**RE04467p (Dmel\CG9782), Drosophila melanogaster**

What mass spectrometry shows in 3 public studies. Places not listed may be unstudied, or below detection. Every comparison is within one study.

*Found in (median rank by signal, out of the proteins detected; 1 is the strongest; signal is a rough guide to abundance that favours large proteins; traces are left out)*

- prepupa	#410 of 6900 (1 study)
- larva	#730 of 5100 (2 studies, 140 to 1300)
- head	#3400 of 5300 (1 study)

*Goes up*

- heterozygous atg2 mutation vs mtDNA mutator alone — whole third instar Drosophila melanogaster larvae — 1.9x (n=4)

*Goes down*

- POLγ exonuclease-deficient mtDNA mutator vs tamas wild-type control — whole third instar Drosophila melanogaster larvae — 2.9x (n=4)